Actin related protein 3 (ACTR3), Chlorocebus sabaeus

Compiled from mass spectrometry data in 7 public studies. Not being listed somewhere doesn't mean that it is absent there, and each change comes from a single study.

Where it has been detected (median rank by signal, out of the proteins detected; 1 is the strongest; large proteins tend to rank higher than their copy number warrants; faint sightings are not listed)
COS-7 cells: no. 520 of 7900 (1 study)
Vero E6 cells (Chlorocebus sabaeus with Severe acute respiratory syndrome coronavirus 2): no. 440 of 2900 (6 studies, 330 to 610)
Vero E6 cells: no. 590 of 5100 (2 studies, 470 to 710)